Protein content of pig monocyte-derived macrophages infected with African swine fever virus

Pig blood monocytes were differentiated into macrophages with GM-CSF and infected with the Armenia 2008 isolate of African swine fever virus, a large DNA virus that replicates in the cytoplasm of macrophages and is known to shut down host protein synthesis. At infection the cells were moved to medium with heavy lysine and arginine, and whole-cell lysates were taken 24 hours later.

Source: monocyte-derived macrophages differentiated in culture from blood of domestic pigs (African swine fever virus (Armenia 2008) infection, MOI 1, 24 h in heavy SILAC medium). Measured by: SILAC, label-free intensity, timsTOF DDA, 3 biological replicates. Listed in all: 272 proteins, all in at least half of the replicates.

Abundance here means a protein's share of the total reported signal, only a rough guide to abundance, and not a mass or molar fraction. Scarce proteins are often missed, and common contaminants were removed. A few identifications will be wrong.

rank	gene_or_accession	protein_name	abundance (%)
1	ACTB	Actin, cytoplasmic 1	12
2	VIM	Vimentin	8.3
3	GAPDH	Glyceraldehyde-3-phosphate dehydrogenase	3.9
4	CP312R_Arm		3.3
5	B646L_Arm		3.1
6	A137R_Arm		3.1
7	A104R_Arm		3
8	PPIA	Peptidyl-prolyl cis-trans isomerase A	2.7
9	TUBA1B	Tubulin alpha-1B chain	2.1
10	CFL1	Cofilin-1	2.1
11	E184L_Arm		2
12	ARG1	Arginase-1	2
13	K78R_Arm		1.8
14	TUBB	Tubulin beta chain	1.7
15	CP204L_Arm		1.7
16	LDHA	L-lactate dehydrogenase A chain	1.5
17	TMSB10	Thymosin beta-10	1.4
18	IFI30	Gamma-interferon-inducible-lysosomal thiol reductase	1.2
19	D117L_Arm		1.2
20	K145R_Arm		1.1
21	GPI	Glucose-6-phosphate isomerase	0.94
22	CTSB	Cathepsin B	0.92
23	TALDO1	Transaldolase	0.92
24	A151R_Arm		0.91
25	CP2475L_Arm		0.91
26	CSTB	Cystatin-B	0.88
27	ATP5F1A	ATP synthase F(1) complex subunit alpha, mitochondrial	0.86
28	K205R_Arm		0.79
29	E120R_Arm		0.78
30	LDHB	L-lactate dehydrogenase B chain	0.77
31	TMSB4	Thymosin beta-4	0.76
32	MGF_110_7L.SP_Arm		0.7
33	CALR	Calreticulin	0.66
34	ALDH2	Aldehyde dehydrogenase, mitochondrial	0.65
35	MGF_110_3L.SP_Arm		0.63
36	B602L_Arm		0.59
37	I73R_Arm		0.59
38	NME2	Nucleoside diphosphate kinase B	0.56
39	VDAC2	Non-selective voltage-gated ion channel VDAC2	0.55
40	CP530R_Arm		0.53
41	RPSA	Small ribosomal subunit protein uS2	0.5
42	GLRX	Glutaredoxin-1	0.48
43	H171R_Arm		0.48
44	B475L_Arm		0.4
45	MIF	Macrophage migration inhibitory factor	0.4
46	F165R_Arm		0.38
47	RPLP0	Large ribosomal subunit protein uL10	0.37
48	RPS12	Small ribosomal subunit protein eS12	0.36
49	E165R_Arm		0.36
50	RPL23	Large ribosomal subunit protein uL14	0.35
51	MDH1	Malate dehydrogenase, cytoplasmic	0.35
52	RACK1	Small ribosomal subunit protein RACK1	0.35
53	E183L_Arm		0.34
54	RPS18	Small ribosomal subunit protein uS13	0.33
55	OSTF1	Osteoclast-stimulating factor 1	0.32
56	CP123L_Arm		0.31
57	RPL6	Large ribosomal subunit protein eL6	0.3
58	RPL27	Large ribosomal subunit protein eL27	0.29
59	H339R_Arm		0.28
60	MGF_110_5L_6L.SP_Arm		0.28
61	C129R_Arm		0.27
62	EEF1B	Elongation factor 1-beta	0.27
63	EMBL		0.27
64	DDX39B	Spliceosome RNA helicase DDX39B	0.27
65	PRDX6	Peroxiredoxin-6	0.26
66	ASFV_G_ACD_00600_Arm		0.25
67	NPC2	NPC intracellular cholesterol transporter 2	0.25
68	RPL21	Large ribosomal subunit protein eL21	0.24
69	B125R_Arm		0.24
70	SRSF2	Serine/arginine-rich splicing factor 2	0.24
71	KP177R_Arm		0.23
72	RPL22	Large ribosomal subunit protein eL22	0.23
73	CS	Citrate synthase, mitochondrial	0.23
74	B2M	Beta-2-microglobulin	0.22
75	VDAC1	Non-selective voltage-gated ion channel VDAC1	0.22
76	CTSH	Pro-cathepsin H	0.21
77	M448R_Arm		0.21
78	RPS17	Small ribosomal subunit protein eS17	0.21
79	E146L_Arm		0.21
80	HADH	Hydroxyacyl-coenzyme A dehydrogenase, mitochondrial	0.19
81	I215L_Arm		0.19
82	LAP3	Cytosol aminopeptidase	0.19
83	ALDH9A1	4-trimethylaminobutyraldehyde dehydrogenase	0.18
84	RPL3	Large ribosomal subunit protein uL3	0.18
85	HEBP1	Heme-binding protein 1	0.17
86	285L_Arm		0.17
87	DAD1	Dolichyl-diphosphooligosaccharide--protein glycosyltransferase subunit DAD1	0.17
88	ACADM	Medium-chain specific acyl-CoA dehydrogenase, mitochondrial	0.17
89	SRSF1	Serine/arginine-rich splicing factor 1	0.17
90	A240L_Arm		0.16
91	DBI	Acyl-CoA-binding protein	0.16
92	F317L_Arm		0.16
93	RPL35	Large ribosomal subunit protein uL29	0.16
94	OXCT1	Succinyl-CoA:3-ketoacid coenzyme A transferase 1, mitochondrial	0.16
95	SAR1A	Small COPII coat GTPase SAR1A	0.16
96	RPL32	Large ribosomal subunit protein eL32	0.15
97	B407L_Arm		0.15
98	ATP5MF	ATP synthase F(0) complex subunit f, mitochondrial	0.14
99	RPL31	Large ribosomal subunit protein eL31	0.14
100	RPS28	Small ribosomal subunit protein eS28	0.14
101	ATP2A2	Sarcoplasmic/endoplasmic reticulum calcium ATPase 2	0.14
102	FH	Fumarate hydratase, mitochondrial	0.14
103	A224L_Arm		0.14
104	TPM4	Tropomyosin alpha-4 chain	0.13
105	STAT1	Signal transducer and activator of transcription 1	0.12
106	I226R_Arm		0.11
107	RPL34	Large ribosomal subunit protein eL34	0.11
108	MGST1	Microsomal glutathione S-transferase 1	0.11
109	MGF_110_2L.SP_Arm		0.11
110	MT-ATP8	ATP synthase F(0) complex subunit 8	0.11
111	HADHA	Trifunctional enzyme subunit alpha, mitochondrial	0.11
112	CAPZA2	F-actin-capping protein subunit alpha-2	0.11
113	CP2475L_p37_Arm		0.1
114	ATP5ME	ATP synthase F(0) complex subunit e, mitochondrial	0.099
115	ARF6	ADP-ribosylation factor 6	0.098
116	H359L_Arm		0.096
117	FABP3	Fatty acid-binding protein, heart	0.096
118	HPRT1	Hypoxanthine-guanine phosphoribosyltransferase	0.095
119	ETFB	Electron transfer flavoprotein subunit beta	0.095
120	D345L_Arm		0.094
121	F334L_Arm		0.094
122	Q706L_Arm		0.092
123	SDHA	Succinate dehydrogenase [ubiquinone] flavoprotein subunit, mitochondrial	0.091
124	HSPA1B	Heat shock 70 kDa protein 1B	0.091
125	NP419L_Arm		0.09
126	VCL	Vinculin	0.087
127	RPL29	Large ribosomal subunit protein eL29	0.087
128	M1249L_Geo		0.087
129	H124R_Arm		0.086
130	EIF4A3	Eukaryotic initiation factor 4A-III	0.085
131	EIF2S1	Eukaryotic translation initiation factor 2 subunit 1	0.084
132	GUCY2C	Guanylyl cyclase C	0.084
133	EP1242L_Arm		0.083
134	SUMO2	Small ubiquitin-related modifier 2	0.082
135	PPP2CA	Serine/threonine-protein phosphatase 2A catalytic subunit alpha isoform	0.081
136	D205R_Arm_1		0.08
137	GSTO1	Glutathione S-transferase omega-1	0.077
138	S100A11	Protein S100-A11	0.076
139	DP96R_Arm		0.075
140	RPS15	Small ribosomal subunit protein uS19	0.074
141	NP868R_Arm		0.073
142	ESD	S-formylglutathione hydrolase	0.073
143	ACADL	Long-chain specific acyl-CoA dehydrogenase, mitochondrial	0.07
144	F778R_Arm		0.068
145	C962R_Arm		0.067
146	CP530R_p8_Arm		0.067
147	PSMC5	26S proteasome regulatory subunit 8	0.066
148	B175L_Arm		0.066
149	DP238L_Arm		0.064
150	H233R_Arm		0.064
151	MT-ND5	NADH-ubiquinone oxidoreductase chain 5	0.063
152	COX5B	Cytochrome c oxidase subunit 5B, mitochondrial	0.062
153	C475L_Arm		0.061
154	B263R_Arm		0.06
155	ACP1	Low molecular weight phosphotyrosine protein phosphatase	0.059
156	E248R_Arm		0.058
157	DP79L_Arm		0.058
158	K421R_Arm		0.057
159	D205R_Arm		0.057
160	DHDH	Trans-1,2-dihydrobenzene-1,2-diol dehydrogenase	0.056
161	NP1450L_Arm		0.056
162	DCTN2	Dynactin subunit 2	0.056
163	RAP2A	Ras-related protein Rap-2a	0.056
164	COPS4	COP9 signalosome complex subunit 4	0.055
165	I243L_Arm		0.055
166	ACTR1A	Alpha-centractin	0.054
167	G1211R_Arm		0.054
168	STMN1	Stathmin	0.054
169	ATP2A3	Sarcoplasmic/endoplasmic reticulum calcium ATPase 3	0.054
170	C122R_Arm		0.053
171	CYCS	Cytochrome c	0.052
172	G1340L_Arm		0.052
173	C84L_Arm		0.05
174	PREP	Prolyl endopeptidase	0.05
175	B385R_Arm		0.048
176	GPX4	Phospholipid hydroperoxide glutathione peroxidase	0.046
177	GUSB	Beta-glucuronidase	0.046
178	SFXN1	Sideroflexin-1	0.046
179	CNPY3	Protein canopy homolog 3	0.045
180	MGF_360_18R_Arm		0.044
181	EP296R_Arm		0.042
182	CYB5A	Cytochrome b5	0.042
183	MGF_100_1L_Arm		0.041
184	ABCF1	ATP-binding cassette sub-family F member 1	0.041
185	E301R_Arm		0.041
186	FLOT1	Flotillin-1	0.04
187	EP424R_Arm		0.04
188	CMPK1	UMP-CMP kinase	0.039
189	GOT1	Aspartate aminotransferase, cytoplasmic	0.039
190	PPP1CB	Serine/threonine-protein phosphatase PP1-beta catalytic subunit	0.038
191	CP312R_alternative_Arm	CP312R_alternative	0.038
192	DHRS4	Dehydrogenase/reductase SDR family member 4	0.037
193	TFAM	Transcription factor A, mitochondrial	0.037
194	MGF_100_3L_Arm		0.037
195	RAB5A	Ras-related protein Rab-5A	0.037
196	CP80R_Arm		0.036
197	D339L_Arm		0.036
198	D1133L_Arm		0.035
199	P1192R_Arm		0.035
200	I9R_Arm		0.034
201	E423R_Arm		0.034
202	GNAQ	Guanine nucleotide-binding protein G(q) subunit alpha	0.033
203	DPM1	Dolichol-phosphate mannosyltransferase subunit 1	0.032
204	ATP1B1	Sodium/potassium-transporting ATPase subunit beta-1	0.032
205	I177L_Arm		0.032
206	C315R_Arm		0.031
207	SDHC	Succinate dehydrogenase cytochrome b560 subunit, mitochondrial	0.03
208	DCTN1	Dynactin subunit 1	0.03
209	B169L_Arm		0.03
210	B438L_Arm		0.03
211	PGRMC1	Membrane-associated progesterone receptor component 1	0.029
212	FCER1G	High affinity immunoglobulin epsilon receptor subunit gamma	0.029
213	C717R_Arm		0.029
214	SAR1B	Small COPII coat GTPase SAR1B	0.029
215	LAMTOR5	Ragulator complex protein LAMTOR5	0.028
216	Q28987	Cystatin-A8	0.028
217	B962L_Arm		0.028
218	A238L_Arm		0.028
219	MGF_505_9R_Arm		0.028
220	NAMPT	Nicotinamide phosphoribosyltransferase	0.026
221	C147L_Arm		0.026
222	CSNK2B	Casein kinase II subunit beta	0.026
223	I10L_Arm		0.026
224	SELENOF	Selenoprotein F	0.024
225	PSMB7	Proteasome subunit beta type-7	0.024
226	L83L_Arm		0.023
227	DCPS	m7GpppX diphosphatase	0.023
228	MGF_110_9L.SP_Arm		0.022
229	I267L_Arm		0.021
230	B354L_Arm		0.021
231	S273R_Arm		0.02
232	GATM	Glycine amidinotransferase, mitochondrial	0.02
233	PPP2R2A	Serine/threonine-protein phosphatase 2A 55 kDa regulatory subunit B alpha isoform	0.02
234	RAE1	mRNA export factor	0.02
235	RNF114	E3 ubiquitin-protein ligase RNF114	0.02
236	H240R_Arm		0.019
237	FBP1	Fructose-1,6-bisphosphatase 1	0.019
238	ATP5IF1	ATPase inhibitor, mitochondrial	0.018
239	KMO	Kynurenine 3-monooxygenase	0.017
240	ARL6IP5	PRA1 family protein 3	0.017
241	CP2475L_p150_Arm		0.016
242	PCCB	Propionyl-CoA carboxylase beta chain, mitochondrial	0.015
243	MT-ND2	NADH-ubiquinone oxidoreductase chain 2	0.014
244	C257L_Arm		0.014
245	B119L_Arm		0.013
246	FABP4	Fatty acid-binding protein, adipocyte	0.012
247	B318L_Arm		0.011
248	I7L_Arm		0.011
249	NTAN1	Protein N-terminal asparagine amidohydrolase	0.011
250	MT-CO1	Cytochrome c oxidase subunit 1	0.011
251	AZU1	Azurocidin	0.011
252	MTX2	Metaxin-2	0.0093
253	O174L_Arm		0.0092
254	NRAS	GTPase NRas	0.0091
255	MT-ATP6	ATP synthase F(0) complex subunit a	0.0088
256	QP509L_Arm		0.0086
257	OPTN	Optineurin	0.0084
258	ARAF	Serine/threonine-protein kinase A-Raf	0.0071
259	COASY	Bifunctional coenzyme A synthase	0.0068
260	DPP4	Dipeptidyl peptidase 4	0.0065
261	FUNDC2	FUN14 domain-containing protein 2	0.0062
262	SCAMP1	Secretory carrier-associated membrane protein 1	0.0061
263	SAT2	Thialysine N-epsilon-acetyltransferase	0.0061
264	TOP2A	DNA topoisomerase 2-alpha	0.006
265	MGF_110_10_L.SP_Arm		0.0059
266	IKBKG	NF-kappa-B essential modulator	0.0053
267	RABGGTA	Geranylgeranyl transferase type-2 subunit alpha	0.0053
268	L60L_Arm		0.0052
269	NRM	Nurim	0.0044
270	CD40	Tumor necrosis factor receptor superfamily member 5	0.0041
271	CMLKR1	Chemerin-like receptor 1	0.0034
272	TFIP11	Tuftelin-interacting protein 11	0.0025

Viral proteins rank among the most abundant in the lysate, including the major capsid protein p72 (B646L), the phosphoprotein p30 (CP204L), the histone-like protein A104R and the protease-processed core polyproteins (CP2475L, CP530R). Host cytoskeletal and glycolytic proteins still lead the list, consistent with host protein levels staying largely stable while synthesis is inhibited. Values are shares of total protein intensity, not amounts.